Vibrio cholerae ΔvcdRP complemented with plasmid-borne vcdRP, exponential phase, central metabolites

VcdRP is a Vibrio cholerae small RNA that both base-pairs with mRNAs to limit carbon uptake and encodes VcdP, a small protein that binds citrate synthase and raises its activity. Here a vcdRP deletion strain carrying a VcdRP expression plasmid was compared with the same deletion carrying an empty plasmid. Cells were grown in LB to exponential phase and glycolytic and citric acid cycle intermediates were measured by targeted LC-MS.

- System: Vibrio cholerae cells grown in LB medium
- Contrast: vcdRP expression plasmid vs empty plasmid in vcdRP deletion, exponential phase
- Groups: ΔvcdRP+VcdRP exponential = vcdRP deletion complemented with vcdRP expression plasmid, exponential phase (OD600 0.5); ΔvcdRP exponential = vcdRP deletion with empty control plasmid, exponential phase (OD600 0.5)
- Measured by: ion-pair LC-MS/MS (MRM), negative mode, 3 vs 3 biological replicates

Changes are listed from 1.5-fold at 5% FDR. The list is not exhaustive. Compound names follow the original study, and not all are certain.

Of 18 compounds tested, 1 was higher and 2 lower in “ΔvcdRP+VcdRP exponential” than in “ΔvcdRP exponential”.

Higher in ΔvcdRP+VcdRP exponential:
Glucose 6-phosphate: 4x.

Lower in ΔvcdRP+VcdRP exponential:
Pyruvic acid: 20x; Aspartic acid: 4.1x.

Pyruvate shows the largest shift, falling about 20-fold when VcdRP is supplied, while glucose 6-phosphate rises. Because VcdRP is expressed from a plasmid, its level likely exceeds that of the native gene in wild-type cells.